## Homo sapiens NEUROD2 Neurogenic differentiation factor 2

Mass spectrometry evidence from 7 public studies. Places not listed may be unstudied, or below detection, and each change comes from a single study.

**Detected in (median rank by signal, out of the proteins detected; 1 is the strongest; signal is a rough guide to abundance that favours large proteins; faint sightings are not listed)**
- Merkel cell carcinoma xenograft tumor (Homo sapiens with Mus musculus)  rank 1400 of 11000 (1 study)
- double-positive cells  rank 3300 of 5800 (1 study)
- neurons  rank 3300 of 5800 (1 study)
- neural progenitor cells  rank 3900 of 5700 (1 study)
- telencephalic organoids  rank 3900 of 5900 (1 study)
- cerebral organoids  rank 4800 of 7800 (1 study)
- D283 Med cells  rank 6100 of 9600 (1 study)

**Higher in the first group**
- cortical organoids (IDMA medium) vs undifferentiated iPSCs — 10-week cortical organoids differentiated from human induced pluripotent stem cells vs human induced pluripotent stem cells (UCLiOO017-A-1 line) — quantified only in IDMA organoid (n=3)
- day 3 of neuronal differentiation vs undifferentiated iPSCs — human KOLF2.1J iPSCs differentiated into neurons in culture — quantified only in day 3 (n=5)
- day 120 vs day 40 in hSYN1::dTomato+ neurons — hSYN1::dTomato-positive cells FACS-sorted from telencephalic organoids grown from human H9 dual reporter stem cells — 2.2-fold (n=3)
- day 60 vs day 40 — intact dorsal forebrain-enriched telencephalic organoids grown from human H9 embryonic stem cells — 1.9-fold (n=3)

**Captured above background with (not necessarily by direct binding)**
- EZH2 ProtA-TurboID vs IgG control, after DMSO — human NCI-H69 small cell lung cancer cells — 2.4-fold (n=3)

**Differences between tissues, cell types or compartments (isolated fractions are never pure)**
- hSYN1::dTomato+ neurons vs SOX2::EGFP+ progenitors at day 60 — Homo sapiens — 1.8-fold higher (n=3)
- hSYN1::dTomato+ neurons vs SOX2::EGFP+ progenitors at day 90 — Homo sapiens — 2.7-fold higher (n=3)
- hSYN1::dTomato+ neurons vs SOX2::EGFP+ progenitors at day 120 — Homo sapiens — 2.6-fold higher (n=3)